Title: Mesdc2 (LDLR chaperone MESD), Cricetulus griseus

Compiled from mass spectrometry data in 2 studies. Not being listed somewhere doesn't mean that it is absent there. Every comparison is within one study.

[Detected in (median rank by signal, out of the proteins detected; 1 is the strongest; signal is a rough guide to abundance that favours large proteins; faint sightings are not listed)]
• CHO-K1 cells: rank 400 of 670 (1 study)
• CHO cells: rank 530 of 1100 (1 study)

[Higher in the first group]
• concentrated feed (hyperosmolality) vs control medium addition, day 6, in CHO DP-12 cells in fed-batch suspension culture, day 6: 1.8-fold (n=4)
• concentrated feed (hyperosmolality) vs control medium addition, day 8, in CHO DP-12 cells in fed-batch suspension culture, day 8: 2.5-fold (n=4)